== PC 18:2_18:0 ==

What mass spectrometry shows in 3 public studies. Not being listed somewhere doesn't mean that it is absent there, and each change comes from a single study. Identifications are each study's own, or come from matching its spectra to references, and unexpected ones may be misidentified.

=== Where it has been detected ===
* U2OS cells (Homo sapiens); 1 study
* lung (Mus musculus); 1 study
* lung (Mus musculus with Mycobacterium tuberculosis); 1 study
* CD8+ T cells (Mus musculus); 1 study

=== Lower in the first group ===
* activated splenic naive CD8+ T cells from male C57BL/6J mice, cultured with anti-CD3, anti-CD28 and IL-2 for 24 h; G6pd knockout vs G6pd control: 1.8x (n=3)
* activated splenic CD8+ T cells from mice, cultured 24 h with anti-CD3, anti-CD28 and IL-2; Pgd knockout vs Pgd flox/flox control: 1.5x (n=3)